S100 calcium binding protein A2 (S100A2), Sus scrofa [K7GQ95]

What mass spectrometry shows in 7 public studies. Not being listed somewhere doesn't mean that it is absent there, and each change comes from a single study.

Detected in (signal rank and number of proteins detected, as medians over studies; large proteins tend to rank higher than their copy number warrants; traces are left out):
anterior pituitary cells — #480 of 6400 (1 study)
endometrium — #630 of 5100 (1 study)
granulosa cells — #530 of 3100 (1 study)
distal colon — #640 of 3200 (1 study)
proximal colon — #1500 of 3500 (1 study)
lung lower lobe — #1900 of 3200 (1 study)
liver — #2600 of 5600 (1 study)

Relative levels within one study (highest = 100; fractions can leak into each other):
distal colon 100, proximal colon 45, jejunum 32

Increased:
born to hyperglycemic mothers vs born to normoglycemic mothers — liver of 3-day-old wild-type piglets — 2.1× (n=9)
Duchenne muscular dystrophy model (DMD exon 52 deletion) vs wild type — skeletal muscle (tibialis cranialis) of 3.5-month-old pigs — quantified only in DMD (n=3)